**SCO5072 (Hydroxylacyl-CoA dehydrogenase), Streptomyces coelicolor**

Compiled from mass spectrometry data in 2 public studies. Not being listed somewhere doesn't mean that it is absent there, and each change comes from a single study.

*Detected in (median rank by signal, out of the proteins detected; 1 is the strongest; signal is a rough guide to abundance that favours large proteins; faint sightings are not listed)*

* cultured cells [#440 of 2000 (2 studies, 360 to 520)]

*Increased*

* Streptomyces coelicolor colonies grown on SFM agar; strain 2H1A vs wild type: 13-fold (n=3)
* Streptomyces coelicolor colonies grown on SFM agar; strain 2H1I vs wild type: 9.5-fold (n=3)
* Streptomyces coelicolor colonies grown on SFM agar; strain 8H1B vs wild type: 16-fold (n=3)
* Streptomyces coelicolor colonies grown on SFM agar; strain 9H1A vs wild type: 9.3-fold (n=3)
* Streptomyces coelicolor colonies grown on SFM agar; strain 9H1B vs wild type: 16-fold (n=3)
* Streptomyces coelicolor A3(2) scbA deletion strains grown on solid 79NG medium; atrA overexpression vs empty vector, both in scbA deletion strain, 27 h: 9.6-fold (n=3)